# Mouse epididymal white adipose tissue after 8 weeks of high-fat diet versus chow (1 to 303 of 909)

Mice were fed a high-fat diet or regular chow for 8 weeks, and the epididymal visceral fat pad was analysed whole. High-fat feeding causes adipocyte enlargement and recruits macrophages that form crown-like structures around dying adipocytes. It also promotes chronic inflammation and extracellular matrix deposition in this depot.

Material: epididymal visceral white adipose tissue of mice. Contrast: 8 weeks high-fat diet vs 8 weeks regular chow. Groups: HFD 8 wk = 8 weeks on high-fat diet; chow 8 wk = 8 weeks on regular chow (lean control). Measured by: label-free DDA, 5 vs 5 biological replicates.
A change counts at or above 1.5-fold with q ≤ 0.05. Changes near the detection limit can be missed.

Of 2433 proteins tested, 463 were higher and 446 lower in “HFD 8 wk” than in “chow 8 wk”.

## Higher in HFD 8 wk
Arhgap25 – Rho GTPase-activating protein 25  63-fold, q=8e-07
Col12a1 – Collagen alpha-1(XII) chain  41-fold, q=2e-05
Hk3 – Hexokinase-3  37-fold, q=8e-05
Ptgr1 – Prostaglandin reductase 1  29-fold, q=0.0006
Hist1h2ap/Hist1h2ao/Hist1h2an/… – Histone H2A type 1-P  28-fold, q=0.02
Ptpn6 – Tyrosine-protein phosphatase non-receptor type 6  27-fold, q=3e-05
Pld3 – 5'-3' exonuclease PLD3  24-fold, q=0.02
Siglec1 – Sialoadhesin  20-fold, q=6e-06
Ctss – Cathepsin S  19-fold, q=7e-05
Hcls1 – Hematopoietic lineage cell-specific protein  19-fold, q=0.0001
Ppp1r9b – Neurabin-2  19-fold, q=0.0003
Washc4 – WASH complex subunit 4  18-fold, q=0.004
Nes – Nestin  18-fold, q=0.0003
Evl – Ena/VASP-like protein  17-fold, q=0.001
Fcgr3 – Low affinity immunoglobulin gamma Fc region receptor III  17-fold, q=0.0002
Xrn2 – 5'-3' exoribonuclease 2  17-fold, q=0.002
Arhgef1 – Rho guanine nucleotide exchange factor 1  17-fold, q=0.0002
Nceh1 – Neutral cholesterol ester hydrolase 1  16-fold, q=9e-05
Ctsa – Lysosomal protective protein  16-fold, q=0.001
Npl – N-acetylneuraminate lyase  16-fold, q=7e-05
Btk – Tyrosine-protein kinase BTK  15-fold, q=0.0001
Ncf4 – Neutrophil cytosol factor 4  15-fold, q=0.0001
Lipa – Lysosomal acid lipase/cholesteryl ester hydrolase  15-fold, q=0.002
Syk – Tyrosine-protein kinase SYK  15-fold, q=0.002
Rab11fip5 – Rab11 family-interacting protein 5  14-fold, q=0.0002
Gaa – Lysosomal alpha-glucosidase  14-fold, q=8e-05
Sh3bgrl3 – SH3 domain-binding glutamic acid-rich-like protein 3  14-fold, q=0.0001
Flnc – Filamin-C  14-fold, q=3e-05
Ptpre – Receptor-type tyrosine-protein phosphatase epsilon  14-fold, q=0.004
Trmu – Mitochondrial tRNA-specific 2-thiouridylase 1  13-fold, q=0.003
Arhgap45 – Rho GTPase-activating protein 45  12-fold, q=0.004
Umps – Uridine 5'-monophosphate synthase  12-fold, q=0.0001
Sdcbp – Syntenin-1  12-fold, q=0.0002
C1qa – Complement C1q subcomponent subunit A  11-fold, q=0.002
Akr1b7 – Aldo-keto reductase family 1 member B7  11-fold, q=0.002
Apobr – Apolipoprotein B receptor  11-fold, q=0.0002
Icam1 – Intercellular adhesion molecule 1  11-fold, q=9e-05
Stab1 – Stabilin-1  11-fold, q=0.0002
Slc37a2 – Glucose-6-phosphate exchanger SLC37A2  11-fold, q=0.01
Myo1e – Unconventional myosin-Ie  11-fold, q=7e-06
Kcnab2 – Voltage-gated potassium channel subunit beta-2  9.7-fold, q=0.003
Adcy6 – Adenylate cyclase type 6  9.5-fold, q=0.03
Chd4 – Chromodomain-helicase-DNA-binding protein 4  9.4-fold, q=0.007
S100a4 – Protein S100-A4  9.4-fold, q=6e-05
Capg – Macrophage-capping protein  9.2-fold, q=1e-06
Cd14 – Monocyte differentiation antigen CD14  9-fold, q=5e-05
Fkbp10 – Peptidyl-prolyl cis-trans isomerase FKBP10  9-fold, q=0.007
Hmox1 – Heme oxygenase 1  8.9-fold, q=5e-05
Psap – Prosaposin  8.9-fold, q=4e-05
Emilin1 – EMILIN-1  8.9-fold, q=1e-05
Gla – Alpha-galactosidase A  8.7-fold, q=0.04
Myo5a – Unconventional myosin-Va  8.5-fold, q=0.002
Cotl1 – Coactosin-like protein  8.3-fold, q=4e-05
Snrpd2 – Small nuclear ribonucleoprotein Sm D2  8.3-fold, q=0.0005
Ncf1 – Neutrophil cytosol factor 1  8.3-fold, q=0.008
Ap2a1 – AP-2 complex subunit alpha-1  8-fold, q=0.01
Arhgef2 – Rho guanine nucleotide exchange factor 2  7.8-fold, q=0.004
Fermt3 – Fermitin family homolog 3  7.7-fold, q=2e-05
Npm1 – Nucleophosmin  7.6-fold, q=0.0001
Trpv2 – Transient receptor potential cation channel subfamily V member 2  7.6-fold, q=0.002
Gusb – Beta-glucuronidase  7.5-fold, q=0.002
Creg1 – Protein CREG1  7.5-fold, q=0.0006
Ptprj – Receptor-type tyrosine-protein phosphatase eta  7.4-fold, q=0.007
Usp8 – Ubiquitin carboxyl-terminal hydrolase 8  7.3-fold, q=0.01
Clic1 – Chloride intracellular channel protein 1  7.3-fold, q=2e-05
Prcp – Lysosomal Pro-X carboxypeptidase  7.2-fold, q=0.0002
Fabp3 – Fatty acid-binding protein, heart  7.2-fold, q=0.002
Ptprc – Receptor-type tyrosine-protein phosphatase C  7.1-fold, q=0.001
Ctsd – Cathepsin D  7.1-fold, q=0.0001
Washc2 – WASH complex subunit 2  7.1-fold, q=0.001
Q6PIU9 – Uncharacterized protein FLJ45252 homolog  7.1-fold, q=0.02
Akr1b8 – Aldose reductase-related protein 2  7-fold, q=8e-06
Lyz2 – Lysozyme C-2  7-fold, q=0.0002
Nphs1 – Nephrin  6.8-fold, q=0.02
Rftn1 – Raftlin  6.7-fold, q=0.0008
Stom – Stomatin  6.7-fold, q=0.02
Ckb – Creatine kinase B-type  6.7-fold, q=8e-07
Lcp1 – Plastin-2  6.7-fold, q=2e-05
Galns – N-acetylgalactosamine-6-sulfatase  6.7-fold, q=0.007
Lgmn – Legumain  6.4-fold, q=5e-06
Pkn1 – Serine/threonine-protein kinase N1  6.4-fold, q=0.001
Plekho2 – Pleckstrin homology domain-containing family O member 2  6.3-fold, q=0.0001
Wdr91 – WD repeat-containing protein 91  6.3-fold, q=0.01
Niban2 – Protein Niban 2  6.3-fold, q=4e-05
Itga5 – Integrin alpha-5  6.2-fold, q=0.0007
Mpeg1 – Macrophage-expressed gene 1 protein  6.1-fold, q=0.05
Coro1a – Coronin-1A  6.1-fold, q=5e-05
Got1 – Aspartate aminotransferase, cytoplasmic  6-fold, q=0.0005
Tmem165 – Putative divalent cation/proton antiporter TMEM165  6-fold, q=0.0006
Rps12 – Small ribosomal subunit protein eS12  5.9-fold, q=0.0002
Rab3il1 – Guanine nucleotide exchange factor for Rab-3A  5.9-fold, q=0.001
Dock2 – Dedicator of cytokinesis protein 2  5.9-fold, q=0.0001
Ptk2b – Protein-tyrosine kinase 2-beta  5.9-fold, q=0.0002
P4ha1 – Prolyl 4-hydroxylase subunit alpha-1  5.8-fold, q=0.0002
Itgb2 – Integrin beta-2  5.8-fold, q=7e-06
Gas7 – Growth arrest-specific protein 7  5.8-fold, q=0.01
Elmo2 – Engulfment and cell motility protein 2  5.7-fold, q=0.0002
Scpep1 – Retinoid-inducible serine carboxypeptidase  5.7-fold, q=0.0006
Wdr11 – WD repeat-containing protein 11  5.6-fold, q=0.004
Ppp1r21 – Protein phosphatase 1 regulatory subunit 21  5.6-fold, q=0.008
Aup1 – Lipid droplet-regulating VLDL assembly factor AUP1  5.6-fold, q=0.006
Dennd4c – DENN domain-containing protein 4C  5.5-fold, q=0.002
Man2b1 – Lysosomal alpha-mannosidase  5.5-fold, q=0.002
Colec12 – Collectin-12  5.4-fold, q=0.008
Ywhah – 14-3-3 protein eta  5.3-fold, q=0.0007
Pld4 – 5'-3' exonuclease PLD4  5.3-fold, q=0.002
Coro7 – Coronin-7  5.2-fold, q=0.001
Tubb3 – Tubulin beta-3 chain  5.1-fold, q=0.003
Arap1 – Arf-GAP with Rho-GAP domain, ANK repeat and PH domain-containing protein 1  5.1-fold, q=0.0006
Txnrd1 – Thioredoxin reductase 1, cytoplasmic  5.1-fold, q=7e-05
Washc1 – WASH complex subunit 1  5-fold, q=0.02
Npc1 – NPC intracellular cholesterol transporter 1  5-fold, q=0.006
Tpd52 – Tumor protein D52  5-fold, q=0.008
Prpf31 – U4/U6 small nuclear ribonucleoprotein Prp31  5-fold, q=0.05
Numa1 – Nuclear mitotic apparatus protein 1  4.9-fold, q=0.001
Cmas – N-acylneuraminate cytidylyltransferase  4.9-fold, q=0.02
Clip1 – CAP-Gly domain-containing linker protein 1  4.9-fold, q=0.003
Fbln2 – Fibulin-2  4.9-fold, q=0.0009
Myof – Myoferlin  4.9-fold, q=2e-05
Postn – Periostin  4.9-fold, q=0.0001
Prkar1a – cAMP-dependent protein kinase type I-alpha regulatory subunit  4.9-fold, q=0.002
Arpc3 – Actin-related protein 2/3 complex subunit 3  4.8-fold, q=0.007
Uap1l1 – UDP-N-acetylhexosamine pyrophosphorylase-like protein 1  4.7-fold, q=8e-05
Sec16a – Protein transport protein Sec16A  4.7-fold, q=0.02
Dpp7 – Dipeptidyl peptidase 2  4.7-fold, q=0.0005

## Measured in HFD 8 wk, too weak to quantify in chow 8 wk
Smc1a – Structural maintenance of chromosomes protein 1A  5/5 replicates
Adss1 – Adenylosuccinate synthetase isozyme 1  5/5 replicates
Il1rn – Interleukin-1 receptor antagonist protein  5/5 replicates
Gpnmb – Transmembrane glycoprotein NMB  5/5 replicates
Itgax – Integrin alpha-X  5/5 replicates
Slc25a13 – Electrogenic aspartate/glutamate antiporter SLC25A13, mitochondrial  5/5 replicates
Cyp1b1 – Cytochrome P450 1B1  5/5 replicates
Slc11a1 – Natural resistance-associated macrophage protein 1  4/5 replicates
Skap2 – Src kinase-associated phosphoprotein 2  5/5 replicates
Cdk18 – Cyclin-dependent kinase 18  5/5 replicates
Pycard – Apoptosis-associated speck-like protein containing a CARD  5/5 replicates
Grk2 – Beta-adrenergic receptor kinase 1  5/5 replicates
Lpxn – Leupaxin  5/5 replicates
Hvcn1 – Voltage-gated hydrogen channel 1  5/5 replicates
Elmo1 – Engulfment and cell motility protein 1  4/5 replicates
Ptges3 – Prostaglandin E synthase 3  5/5 replicates
Ly9 – T-lymphocyte surface antigen Ly-9  5/5 replicates
Nhlrc3 – NHL repeat-containing protein 3  5/5 replicates
Cdc5l – Cell division cycle 5-like protein  4/5 replicates
Ampd3 – AMP deaminase 3  5/5 replicates
Was – Actin nucleation-promoting factor WAS  4/5 replicates
Rpl23 – Large ribosomal subunit protein uL14  5/5 replicates
Vit – Vitrin  5/5 replicates
Nup62 – Nuclear pore glycoprotein p62  4/5 replicates
Mmp2 – 72 kDa type IV collagenase  4/5 replicates
Slc12a9 – Solute carrier family 12 member 9  5/5 replicates
Taok3 – Serine/threonine-protein kinase TAO3  5/5 replicates
Rabep1 – Rab GTPase-binding effector protein 1  4/5 replicates
Ciapin1 – Anamorsin  4/5 replicates
Stx5 – Syntaxin-5  4/5 replicates
Cilp – Cartilage intermediate layer protein 1  5/5 replicates
Vbp1 – Prefoldin subunit 3  4/5 replicates
Vps18 – Vacuolar protein sorting-associated protein 18 homolog  4/5 replicates
Dnase1l1 – Deoxyribonuclease-1-like 1  4/5 replicates
Oas1a – 2'-5'-oligoadenylate synthase 1A  5/5 replicates
Tcerg1 – Transcription elongation regulator 1  5/5 replicates
Dok2 – Docking protein 2  4/5 replicates
Eml1 – Echinoderm microtubule-associated protein-like 1  4/5 replicates

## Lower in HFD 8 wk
Anapc1 – Anaphase-promoting complex subunit 1  53-fold, q=5e-05
Phyhd1 – Phytanoyl-CoA dioxygenase domain-containing protein 1  33-fold, q=0.009
Gpt2 – Alanine aminotransferase 2  31-fold, q=0.001
Aldh3b2 – Aldehyde dehydrogenase family 3 member B2  29-fold, q=2e-05
Phgdh – D-3-phosphoglycerate dehydrogenase  24-fold, q=8e-07
Enpep – Glutamyl aminopeptidase  21-fold, q=1e-05
Lonp2 – Lon protease homolog 2, peroxisomal  20-fold, q=0.008
Ivd – Isovaleryl-CoA dehydrogenase, mitochondrial  20-fold, q=7e-05
Steap4 – Metalloreductase STEAP4  19-fold, q=0.0001
Ca3 – Carbonic anhydrase 3  17-fold, q=8e-06
Fam162a – Protein FAM162A  17-fold, q=0.02
Atp1b3 – Sodium/potassium-transporting ATPase subunit beta-3  14-fold, q=0.002
Orm1 – Alpha-1-acid glycoprotein 1  13-fold, q=0.0003
Hspa12a – Heat shock 70 kDa protein 12A  13-fold, q=0.001
Acaca – Acetyl-CoA carboxylase 1  13-fold, q=6e-05
Sntb1 – Beta-1-syntrophin  13-fold, q=0.005
Hddc3 – Guanosine-3',5'-bis(diphosphate) 3'-pyrophosphohydrolase MESH1  12-fold, q=0.003
Gstz1 – Maleylacetoacetate isomerase  12-fold, q=7e-06
Adipoq – Adiponectin  12-fold, q=0.0002
Arfgef1 – Brefeldin A-inhibited guanine nucleotide-exchange protein 1  11-fold, q=0.008
Palm – Paralemmin-1  11-fold, q=3e-05
Bcam – Basal cell adhesion molecule  11-fold, q=0.004
Exoc8 – Exocyst complex component 8  11-fold, q=0.007
Rtn2 – Reticulon-2  10-fold, q=0.003
Col4a1 – Collagen alpha-1(IV) chain  10-fold, q=0.003
Npr3 – Atrial natriuretic peptide receptor 3  10-fold, q=0.0005
Itih5 – Inter-alpha-trypsin inhibitor heavy chain H5  9.9-fold, q=0.0001
Fhl1 – Four and a half LIM domains protein 1  9.8-fold, q=0.009
Reep6 – Receptor expression-enhancing protein 6  9.8-fold, q=0.001
Abcd2 – ATP-binding cassette sub-family D member 2  9.6-fold, q=3e-05
Serpinc1 – Antithrombin-III  9.6-fold, q=0.001
Ppp2r5a – Serine/threonine-protein phosphatase 2A 56 kDa regulatory subunit alpha isoform  9.5-fold, q=0.0005
Mccc1 – Methylcrotonoyl-CoA carboxylase subunit alpha, mitochondrial  9.3-fold, q=0.002
Ptpn11 – Tyrosine-protein phosphatase non-receptor type 11  9.1-fold, q=0.002
Palmd – Palmdelphin  8.4-fold, q=0.003
H2-Q10 – H-2 class I histocompatibility antigen, Q10 alpha chain  8.3-fold, q=0.01
Mccc2 – Methylcrotonoyl-CoA carboxylase beta chain, mitochondrial  8.2-fold, q=0.002
Rras – Ras-related protein R-Ras  8.1-fold, q=0.0005
Echdc2 – Enoyl-CoA hydratase domain-containing protein 2, mitochondrial  7.9-fold, q=0.004
Dbt – Lipoamide acyltransferase component of branched-chain alpha-keto acid dehydrogenase complex, mitochondrial  7.9-fold, q=0.0002
Ndufa6 – NADH dehydrogenase [ubiquinone] 1 alpha subcomplex subunit 6  7.8-fold, q=0.03
Akr7a2 – Aflatoxin B1 aldehyde reductase member 2  7.7-fold, q=0.003
Acad11 – Acyl-CoA dehydrogenase family member 11  7.6-fold, q=0.0009
Spr – Sepiapterin reductase  7.5-fold, q=0.001
Gpt – Alanine aminotransferase 1  7.5-fold, q=9e-05
Cyb5a – Cytochrome b5  7.3-fold, q=7e-05
Itga6 – Integrin alpha-6  7.2-fold, q=0.0002
Uap1 – UDP-N-acetylhexosamine pyrophosphorylase  7.1-fold, q=0.003
Lgals12 – Galectin-12  7.1-fold, q=0.006
Akap12 – A-kinase anchor protein 12  7-fold, q=5e-05
Aldh1l1 – Cytosolic 10-formyltetrahydrofolate dehydrogenase  7-fold, q=0.0001
Plcd1 – 1-phosphatidylinositol 4,5-bisphosphate phosphodiesterase delta-1  7-fold, q=0.0001
Aldh6a1 – Methylmalonate-semialdehyde/malonate-semialdehyde dehydrogenase [acylating], mitochondrial  6.9-fold, q=4e-05
Gstm2 – Glutathione S-transferase Mu 2  6.8-fold, q=5e-05
Aacs – Acetoacetyl-CoA synthetase  6.8-fold, q=0.0001
Nnmt – Nicotinamide N-methyltransferase  6.7-fold, q=0.02
Gsta4 – Glutathione S-transferase A4  6.7-fold, q=0.001
Cd1d1 – Antigen-presenting glycoprotein CD1d1  6.6-fold, q=0.01
Atp13a1 – Endoplasmic reticulum transmembrane helix translocase  6.6-fold, q=0.0004
Tpmt – Thiopurine S-methyltransferase  6.5-fold, q=0.004
Sgce – Epsilon-sarcoglycan  6.3-fold, q=0.02
Plg – Plasminogen  6.3-fold, q=0.003
Art3 – Ecto-ADP-ribosyltransferase 3  6.2-fold, q=4e-05
Fgf1 – Fibroblast growth factor 1  6.2-fold, q=0.005
Nudt5 – ADP-sugar pyrophosphatase  6-fold, q=0.002
Aifm2 – Ferroptosis suppressor protein 1  6-fold, q=0.004
Fmo1 – Flavin-containing monooxygenase 1  6-fold, q=0.0004
Ahcyl2 – Putative adenosylhomocysteinase 3  5.9-fold, q=0.003
Hbb-b2 – Hemoglobin subunit beta-2  5.9-fold, q=0.003
Lipe – Hormone-sensitive lipase  5.9-fold, q=3e-05
Bcat2 – Branched-chain-amino-acid aminotransferase, mitochondrial  5.8-fold, q=0.0005
Plin4 – Perilipin-4  5.8-fold, q=2e-05
Gstk1 – Glutathione S-transferase kappa 1  5.7-fold, q=0.003
Qdpr – Dihydropteridine reductase  5.6-fold, q=0.004
Plin1 – Perilipin-1  5.5-fold, q=8e-05
Mtarc1 – Mitochondrial amidoxime-reducing component 1  5.5-fold, q=0.004
Cavin2 – Caveolae-associated protein 2  5.5-fold, q=0.0005
Psat1 – Phosphoserine aminotransferase  5.4-fold, q=0.0005
Ppp2ca/Ppp2cb – Serine/threonine-protein phosphatase 2A catalytic subunit alpha isoform  5.4-fold, q=0.04
Aspa – Aspartoacylase  5.4-fold, q=0.02
Sgcd – Delta-sarcoglycan  5.3-fold, q=0.002
Bpnt1 – 3'(2'),5'-bisphosphate nucleotidase 1  5.2-fold, q=0.001
Ufc1 – Ubiquitin-fold modifier-conjugating enzyme 1  5.2-fold, q=0.04
Kif3b – Kinesin-like protein KIF3B  5.2-fold, q=0.02
Mmut – Methylmalonyl-CoA mutase, mitochondrial  5.1-fold, q=0.0002
Ndufa8 – NADH dehydrogenase [ubiquinone] 1 alpha subcomplex subunit 8  5.1-fold, q=0.001
Iah1 – Isoamyl acetate-hydrolyzing esterase 1 homolog  5.1-fold, q=0.007
Cidec – Lipid transferase CIDEC  5.1-fold, q=0.01
Ermp1 – Endoplasmic reticulum metallopeptidase 1  5.1-fold, q=0.003
Atp5me – ATP synthase F(0) complex subunit e, mitochondrial  5.1-fold, q=0.007
Pccb – Propionyl-CoA carboxylase beta chain, mitochondrial  5.1-fold, q=0.002
Echs1 – Enoyl-CoA hydratase, mitochondrial  5.1-fold, q=0.0001
Acly – ATP-citrate synthase  5-fold, q=0.0002
Gpld1 – Phosphatidylinositol-glycan-specific phospholipase D  5-fold, q=0.002
Cluh – Clustered mitochondria protein homolog  5-fold, q=0.05
Stx2 – Syntaxin-2  5-fold, q=0.02
Gpd1l – Glycerol-3-phosphate dehydrogenase 1-like protein  5-fold, q=0.007
Gbp1 – Guanylate-binding protein 1  5-fold, q=0.003
Cmbl – Carboxymethylenebutenolidase homolog  5-fold, q=0.007
Lrch4 – Leucine-rich repeat and calponin homology domain-containing protein 4  4.9-fold, q=0.03
Hsd17b8 – (3R)-3-hydroxyacyl-CoA dehydrogenase  4.9-fold, q=0.009
Ndufv1 – NADH dehydrogenase [ubiquinone] flavoprotein 1, mitochondrial  4.9-fold, q=0.0001
Atp1a2 – Sodium/potassium-transporting ATPase subunit alpha-2  4.9-fold, q=0.007
Cav2 – Caveolin-2  4.7-fold, q=0.001
Apool – MICOS complex subunit Mic27  4.7-fold, q=0.03
Cavin3 – Caveolae-associated protein 3  4.7-fold, q=0.0007
Fasn – Fatty acid synthase  4.7-fold, q=2e-05
Grhpr – Glyoxylate reductase/hydroxypyruvate reductase  4.7-fold, q=0.003
Sardh – Sarcosine dehydrogenase, mitochondrial  4.6-fold, q=0.01
Ces1d – Carboxylesterase 1D  4.6-fold, q=0.0002
Nudt7 – Peroxisomal coenzyme A diphosphatase NUDT7  4.6-fold, q=0.008
Aldh4a1 – Delta-1-pyrroline-5-carboxylate dehydrogenase, mitochondrial  4.6-fold, q=0.02
Myo1c – Unconventional myosin-Ic  4.5-fold, q=4e-05
Hint1 – Adenosine 5'-monophosphoramidase HINT1  4.5-fold, q=0.009
Tbl2 – Transducin beta-like protein 2  4.5-fold, q=0.01
Trip6 – Thyroid receptor-interacting protein 6  4.5-fold, q=0.01
Prxl2a – Peroxiredoxin-like 2A  4.4-fold, q=0.002
Selenbp1/Selenbp2 – Methanethiol oxidase  4.4-fold, q=0.0001
Rgcc – Regulator of cell cycle RGCC  4.4-fold, q=0.004
Oplah – 5-oxoprolinase  4.4-fold, q=0.007
Hspa12b – Heat shock 70 kDa protein 12B  4.3-fold, q=0.006
Nras/Hras/Kras – GTPase NRas  4.2-fold, q=0.01
Dhrs7 – Dehydrogenase/reductase SDR family member 7  4.2-fold, q=0.006
Ndufb4 – NADH dehydrogenase [ubiquinone] 1 beta subcomplex subunit 4  4.2-fold, q=0.006

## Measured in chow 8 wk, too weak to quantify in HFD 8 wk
Cyp2e1 – Cytochrome P450 2E1  5/5 replicates
Cd300lg – CMRF35-like molecule 9  5/5 replicates
Pxmp2 – Peroxisomal membrane protein 2  5/5 replicates
Prodh – Proline dehydrogenase 1, mitochondrial  5/5 replicates
Hsd11b1 – 11-beta-hydroxysteroid dehydrogenase 1  5/5 replicates
Glb1l2 – Beta-galactosidase-1-like protein 2  5/5 replicates
Ldah – Lipid droplet-associated hydrolase  4/5 replicates
Etfrf1 – Electron transfer flavoprotein regulatory factor 1  5/5 replicates
Ociad1 – OCIA domain-containing protein 1  5/5 replicates
Thnsl2 – Threonine synthase-like 2  5/5 replicates
Dhx32 – Putative pre-mRNA-splicing factor ATP-dependent RNA helicase DHX32  5/5 replicates
Rhoq – Rho-related GTP-binding protein RhoQ  4/5 replicates
Gstm6 – Glutathione S-transferase Mu 6  4/5 replicates
Brcc3 – Lys-63-specific deubiquitinase BRCC36  5/5 replicates
Mprip – Myosin phosphatase Rho-interacting protein  4/5 replicates
Stim2 – Stromal interaction molecule 2  5/5 replicates

Macrophage proteins typical of obese fat, including Itgax (CD11c), Gpnmb and Il1rn, were found only in obese fat. Lysosomal enzymes such as lysosomal acid lipase and cathepsin S rise strongly, and collagen XII also increases. Adipocyte proteins such as adiponectin, acetyl-CoA carboxylase 1 and carbonic anhydrase 3 fall, and Hsd11b1 and Cyp2e1 were not detected in obese fat, so much of the contrast reflects a shift in cell composition toward immune cells.